**Homo sapiens NIPSNAP2, Protein NipSnap homolog 2 (entries 1 to 237 of 951)**

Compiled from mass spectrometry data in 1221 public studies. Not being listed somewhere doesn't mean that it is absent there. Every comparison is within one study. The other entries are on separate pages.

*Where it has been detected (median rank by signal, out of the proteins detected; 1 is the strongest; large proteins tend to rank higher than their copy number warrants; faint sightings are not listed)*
• myocardium	no. 55 of 2800 (1 study)
• skin tumor	no. 100 of 6500 (1 study)
• LGG275 astrocytoma cells	no. 140 of 5300 (1 study)
• soleus muscle	no. 140 of 4700 (2 studies, 94 to 180)
• intestine	no. 120 of 2600 (1 study)
• interventricular septum	no. 200 of 5400 (1 study)
• right atrial appendage	no. 180 of 3900 (1 study)
• left ventricle	no. 210 of 5000 (5 studies, 120 to 250)
• skeletal muscle fibers	no. 140 of 2200 (7 studies, 78 to 270)
• differentiated neural progenitor cells	no. 240 of 5900 (1 study)
• left atrium	no. 240 of 5300 (1 study)
• cardiac organoids	no. 240 of 5200 (2 studies, 220 to 270)
• CA1 region of hippocampus	no. 260 of 5300 (1 study)
• right atrium	no. 260 of 5200 (2 studies, 200 to 330)
• transplanted colon organoids	no. 260 of 4700 (1 study)
• entorhinal cortex	no. 270 of 4800 (1 study)
• muscle-tendon tissue	no. 220 of 3000 (1 study)
• sensorimotor cortex	no. 230 of 3200 (1 study)
• substantia nigra	no. 290 of 4800 (3 studies, 220 to 440)
• colon goblet cells	no. 370 of 6800 (1 study)
• skeletal muscle	no. 210 of 2100 (17 studies, middle half 140 to 230)
• middle temporal gyrus	no. 260 of 3200 (1 study)
• differentiated neurons	no. 260 of 3200 (1 study)
• patient-derived tumoroids	no. 370 of 6600 (1 study)
• prostate cancer organoids	no. 390 of 7100 (1 study)
• temporal cortex	no. 330 of 4800 (2 studies, 260 to 390)
• heart left ventricle	no. 260 of 3100 (5 studies, 140 to 310)
• perirhinal cortex	no. 340 of 4900 (1 study)
• heart	no. 240 of 2400 (6 studies, 140 to 390)
• lung airway cells	no. 200 of 1500 (1 study)
• brainstem	no. 340 of 4000 (1 study)
• right ventricle myocardium	no. 280 of 2600 (1 study)
• patient-derived glioblastoma cells	no. 350 of 4100 (1 study)
• stem cell-derived cardiomyocyte aggregates	no. 350 of 4000 (1 study)
• thyroid gland	no. 370 of 4000 (3 studies, 340 to 800)
• medulloblastoma tumor	no. 530 of 8300 (1 study)
• NCI-H660 cells	no. 590 of 9500 (1 study)
• endometrium	no. 380 of 4000 (1 study)
• left ventricle myocardium	no. 330 of 2700 (3 studies, 99 to 430)
• left atrial appendage	no. 300 of 2200 (1 study)
• choroid plexus organoids	no. 520 of 6300 (1 study)
• hippocampus	no. 430 of 4100 (4 studies, 240 to 640)
• type 2 skeletal muscle fibers	no. 290 of 1900 (1 study)
• NCI-H292 cells	no. 310 of 2000 (1 study)
• Purkinje cells	no. 400 of 3400 (1 study)
• occipital artery	no. 450 of 4200 (1 study)
• medulla oblongata	no. 380 of 2900 (1 study)
• high-grade glioma	no. 420 of 3500 (2 studies, 220 to 610)
• BT-20 cells	no. 560 of 6000 (2 studies, 380 to 730)
• rectal cancer	no. 460 of 4000 (1 study)
• type 1 skeletal muscle fibers	no. 320 of 1900 (1 study)
• Calu-3 cells	no. 640 of 7400 (2 studies, 580 to 700)
• frontal cortex	no. 440 of 3500 (6 studies, 210 to 730)
• colorectal adenoma	no. 540 of 5200 (2 studies, 440 to 630)
• dentate gyrus	no. 530 of 4900 (1 study)
• hippocampal graft (Homo sapiens with Mus musculus)	no. 690 of 7600 (1 study)
• iPSC-derived astrocytes	no. 660 of 6800 (4 studies, 380 to 1500)
• gastric tumor tissue immune cells	no. 320 of 1600 (1 study)
• cardiac microtissue	no. 460 of 3300 (1 study)
• small airway	no. 420 of 2600 (1 study)
• chronic lymphocytic leukemia cells	no. 510 of 3800 (3 studies, 360 to 840)
• occipital cortex	no. 520 of 3800 (1 study)
• LS180 cells	no. 880 of 11000 (1 study)
• cerebral cortex	no. 630 of 5500 (5 studies, 200 to 1300)
• brain	no. 590 of 4700 (5 studies, 120 to 1100)
• IGROV1 cells	no. 620 of 5200 (1 study)
• medulloblastoma	no. 770 of 7700 (2 studies, 510 to 1000)
• thoracic aorta	no. 730 of 6800 (1 study)
• pheochromocytoma cells	no. 530 of 3600 (1 study)
• meninges	no. 470 of 2800 (2 studies)
• retinal pigment epithelium	no. 770 of 7100 (1 study)
• brain organoids (Homo sapiens with Oropouche virus)	no. 660 of 5200 (1 study)
• alveoli	no. 340 of 1400 (1 study)
• iPSC-derived midbrain dopaminergic neurons	no. 760 of 6800 (2 studies, 640 to 880)
• parietal cortex	no. 570 of 3700 (1 study)
• temporal lobe	no. 580 of 3800 (1 study)
• iPSC-derived astrocytes (Homo sapiens with JC polyomavirus)	no. 840 of 7600 (1 study)
• Calu-3 cells (Homo sapiens with Severe acute respiratory syndrome coronavirus 2)	no. 830 of 7400 (4 studies, 590 to 2200)
• BT-474 cells	no. 740 of 5800 (4 studies, 360 to 1100)
• breast tumor	no. 600 of 3700 (8 studies, middle half 490 to 1200)
• ReN-derived astrocytes	no. 480 of 2300 (1 study)
• cultured adipocytes	no. 770 of 6000 (1 study)
• cerebellum	no. 610 of 3700 (5 studies, 470 to 680)
• dorsolateral prefrontal cortex	no. 530 of 2800 (1 study)
• iPSC-derived cardioids	no. 680 of 4600 (1 study)
• honeycomb cyst airway	no. 600 of 3500 (1 study)
• exocrine pancreas	no. 780 of 5800 (2 studies, 650 to 900)
• olfactory bulb	no. 580 of 3000 (2 studies, 410 to 750)
• iPSC-derived cardiomyocytes	no. 810 of 6000 (7 studies, 420 to 2300)
• fibroblasts (Homo sapiens with Human betaherpesvirus 5)	no. 870 of 6900 (1 study)
• nasal epithelium ALI culture	no. 700 of 4300 (1 study)
• microglia	no. 900 of 7200 (1 study)
• diffuse intrinsic pontine glioma cells	no. 550 of 2600 (1 study)
• lung tumor	no. 740 of 4700 (5 studies, 660 to 1700)
• premotor cortex	no. 660 of 3700 (1 study)
• KURAMOCHI cells	no. 770 of 5100 (1 study)
• mobilized peripheral blood CD34+ cells	no. 990 of 8300 (1 study)
• PNT1A cells	no. 790 of 5300 (1 study)
• glomeruli	no. 640 of 3400 (2 studies, 450 to 830)
• paraganglioma	no. 640 of 3500 (1 study)
• H460 cells	no. 880 of 6500 (1 study)
• macrophages	no. 670 of 3600 (2 studies, 210 to 1100)
• CD4+ CAR-T cells	no. 800 of 5100 (1 study)
• lung alveoli	no. 460 of 1700 (1 study)
• SW620 cells	no. 910 of 6500 (5 studies, 740 to 2300)
• thyroid	no. 510 of 2000 (2 studies, 170 to 840)
• VCaP cells	no. 890 of 6300 (2 studies, 390 to 1400)
• amygdala	no. 470 of 1700 (1 study)
• AML blasts	no. 870 of 5800 (2 studies, 440 to 1300)
• white matter	no. 580 of 2600 (5 studies, 300 to 780)
• prostate	no. 580 of 2500 (3 studies, 300 to 770)
• iPSC-derived dopaminergic neurons	no. 1100 of 8800 (1 study)
• nasal epithelium ALI culture (Homo sapiens with Severe acute respiratory syndrome coronavirus 2)	no. 770 of 4300 (1 study)
• lymphoma cell lines	no. 1100 of 9100 (1 study)
• liver metastasis	no. 990 of 7000 (1 study)
• colorectal cancer organoids	no. 940 of 6200 (3 studies, 390 to 2200)
• pancreatic islets	no. 820 of 4700 (3 studies, 540 to 1300)
• induced hepatocytes	no. 920 of 5900 (1 study)
• MDA-MB-468 cells	no. 920 of 5600 (5 studies, 580 to 1200)
• intervertebral disc (Homo sapiens with Mycobacterium tuberculosis)	no. 460 of 1400 (1 study)
• leukemic stem/progenitor cells	no. 1100 of 7800 (1 study)
• Merkel cell carcinoma xenograft tumor (Homo sapiens with Mus musculus)	no. 1300 of 11000 (1 study)
• anus	no. 630 of 2600 (1 study)
• kidney tubular epithelial cells	no. 1200 of 9200 (1 study)
• LNCaP cells	no. 890 of 5000 (8 studies, middle half 760 to 1100)
• QBI-293 cells	no. 1000 of 7000 (1 study)
• temporal artery	no. 820 of 4200 (1 study)
• proximal tubular epithelial cells	no. 1000 of 6400 (1 study)
• colon organoids	no. 880 of 4800 (2 studies, 350 to 1400)
• BE(2)-C cells	no. 940 of 5400 (2 studies, 800 to 1100)
• gastric tumor tissue	no. 490 of 1500 (1 study)
• VL-17A cells	no. 1000 of 6100 (1 study)
• meningioma	no. 600 of 2100 (1 study)
• motor cortex	no. 720 of 3000 (1 study)
• trigeminal ganglion	no. 620 of 2300 (1 study)
• epidermis	no. 670 of 2600 (1 study)
• GSC456 glioblastoma stem cells	no. 1100 of 7000 (1 study)
• anterior lens capsule	no. 970 of 5500 (1 study)
• bone marrow plasma cells	no. 930 of 4900 (2 studies, 450 to 1400)
• pancreatic β-like cell spheroids	no. 650 of 2400 (1 study)
• ES-2 cells	no. 930 of 4800 (1 study)
• SCC-25 cells	no. 760 of 3300 (1 study)
• blood outgrowth endothelial cells	no. 1200 of 8300 (1 study)
• skull	no. 870 of 4200 (2 studies, 430 to 1300)
• pelvis	no. 1000 of 5400 (1 study)
• kidney endothelial cells	no. 1200 of 8500 (1 study)
• SNU-C5 cells (Homo sapiens with Escherichia coli)	no. 1300 of 9100 (1 study)
• jejunal enterocytes	no. 1100 of 6200 (1 study)
• pancreatic neuroendocrine neoplasm	no. 1100 of 7000 (1 study)
• adrenal gland	no. 1100 of 6300 (3 studies, 510 to 1500)
• kidney cortex	no. 770 of 3100 (3 studies, 610 to 950)
• iPSC-derived podocytes	no. 800 of 3400 (1 study)
• HD-MB03 cells	no. 920 of 4300 (2 studies, 820 to 1000)
• BT40 cells	no. 950 of 4600 (1 study)
• iPSC-derived microglia	no. 960 of 4800 (4 studies, 240 to 1600)
• K029A cells	no. 1100 of 6600 (1 study)
• 22Rv1 cells	no. 1000 of 5100 (8 studies, middle half 750 to 1600)
• liver endothelial cells	no. 1300 of 8400 (1 study)
• ME-1 cells	no. 1100 of 5800 (1 study)
• iPSC-derived retinal pigment epithelium	no. 1200 of 7600 (1 study)
• retina	no. 910 of 4100 (2 studies, 740 to 1100)
• ovarian tumor	no. 1200 of 7300 (3 studies, 750 to 1600)
• lung endothelial cells	no. 1300 of 8500 (1 study)
• N/TERT-1 keratinocytes	no. 1200 of 6900 (1 study)
• peripheral blood leukocytes	no. 910 of 4100 (1 study)
• brain endothelial cells	no. 1300 of 8500 (1 study)
• melanoma	no. 1200 of 7300 (3 studies, 540 to 2800)
• OVSAHO cells	no. 1000 of 5000 (1 study)
• jejunal enteroids	no. 1200 of 6700 (1 study)
• skin mast cells	no. 800 of 2900 (1 study)
• SNU-C5 cells	no. 1300 of 8000 (1 study)
• AML cells	no. 1100 of 5800 (4 studies, 790 to 3300)
• NCI-H23 cells	no. 1200 of 6100 (2 studies, 570 to 1800)
• adrenal medulla	no. 740 of 2400 (1 study)
• peripheral blood AML blasts	no. 1100 of 5500 (1 study)
• colon	no. 1000 of 4300 (6 studies, 280 to 1500)
• epithelium overlying fibroblastic foci	no. 760 of 2500 (1 study)
• SW48 cells	no. 880 of 3400 (1 study)
• pancreatic ductal adenocarcinoma xenograft (Homo sapiens with Mus musculus)	no. 810 of 2800 (1 study)
• intermediate monocytes	no. 980 of 4100 (1 study)
• mature monocyte-derived dendritic cells	no. 940 of 3800 (1 study)
• air-liquid interface bronchial epithelial cultures (Homo sapiens with Rhinovirus C)	no. 670 of 1900 (1 study)
• CD8+ CAR-T cells	no. 1200 of 6400 (1 study)
• NB4 cells	no. 1100 of 4900 (2 studies, 980 to 1200)
• induced neurons	no. 1200 of 5900 (5 studies, 870 to 3700)
• SK-N-BE(2)-C cells	no. 1100 of 4700 (1 study)
• NIH:OVCAR-3 cells	no. 1100 of 4900 (1 study)
• OV231 cells	no. 1300 of 7200 (1 study)
• cardiac endothelial cells	no. 1400 of 8400 (1 study)
• monocyte-derived mature dendritic cells	no. 970 of 3900 (1 study)
• MKN45 cells	no. 770 of 2400 (1 study)
• iPSC-derived neurons	no. 1300 of 6900 (5 studies, 930 to 3700)
• monocyte-derived mature dendritic cells (Homo sapiens with Human alphaherpesvirus 1)	no. 980 of 3900 (1 study)
• pancreatic tumor	no. 1400 of 7600 (3 studies, 1200 to 1600)
• SEM cells	no. 1400 of 8100 (1 study)
• H292 cells	no. 640 of 1700 (1 study)
• prefrontal cortex	no. 640 of 1600 (3 studies, 370 to 720)
• A673 cells	no. 1200 of 5900 (2 studies, 960 to 1500)
• mature monocyte-derived dendritic cells (Homo sapiens with human herpesvirus 1)	no. 970 of 3800 (1 study)
• SK-N-SH cells (Homo sapiens with Severe acute respiratory syndrome coronavirus 2)	no. 1100 of 4600 (1 study)
• limbal epithelial stem cells	no. 1000 of 4100 (1 study)
• craniopharyngioma	no. 960 of 3600 (1 study)
• intestinal organoid monolayers (Homo sapiens with microbial community)	no. 1300 of 6300 (1 study)
• midbrain organoids	no. 1300 of 6300 (1 study)
• oral squamous cell carcinoma tissue	no. 670 of 1700 (1 study)
• cervical squamous cell carcinoma cells	no. 1300 of 6300 (1 study)
• placental villi	no. 920 of 3200 (1 study)
• HSC-6 cells	no. 920 of 3200 (1 study)
• WM239A cells	no. 1400 of 7200 (1 study)
• neurons	no. 1200 of 5800 (1 study)
• gastric cancer cell lines	no. 1400 of 7500 (1 study)
• A431 cells	no. 1300 of 6200 (4 studies, 430 to 2200)
• AGS cells	no. 1200 of 5300 (3 studies, 900 to 1700)
• glioblastoma tumor	no. 920 of 3100 (1 study)
• pancreas	no. 1100 of 4500 (5 studies, 210 to 1300)
• CaOV3 cells	no. 1200 of 5000 (1 study)
• BT-549 cells	no. 1300 of 5900 (4 studies, 470 to 1900)
• double-positive cells	no. 1300 of 5800 (1 study)
• pancreatic stroma	no. 740 of 2000 (1 study)
• NLF cells	no. 1000 of 3600 (1 study)
• jejunal mucosa	no. 1300 of 6400 (1 study)
• tonsil	no. 1000 of 3600 (2 studies, 650 to 1400)
• T47D cells	no. 1200 of 4800 (7 studies, 890 to 2300)
• prostate cancer cells	no. 1500 of 8400 (2 studies, 1000 to 2100)
• mature scar	no. 630 of 1400 (1 study)
• CD34+ hematopoietic stem/progenitor cells	no. 1400 of 7000 (1 study)
• iPSC-derived cortical neurons	no. 1300 of 5500 (2 studies, 1000 to 1500)
• neural progenitor cells	no. 1400 of 7300 (3 studies, 760 to 2300)
• gastric tumor stroma	no. 670 of 1500 (1 study)
• intervertebral disc	no. 630 of 1400 (1 study)
• monocyte-derived macrophages	no. 1100 of 4300 (9 studies, middle half 690 to 1500)
• Kasumi-1 cells	no. 1100 of 4500 (3 studies, 1100 to 1600)
• monocyte-derived mature dendritic cells (Homo sapiens with Human alphaherpesvirus 2)	no. 1100 of 3900 (1 study)
• valve interstitial cells	no. 1500 of 7600 (1 study)
• SH-SY5Y cells	no. 1500 of 7500 (13 studies, middle half 1200 to 2000)
• aortic endothelial cells	no. 1300 of 6100 (2 studies, 1300 to 1400)
• A431/CCKBR cells	no. 1000 of 3500 (1 study)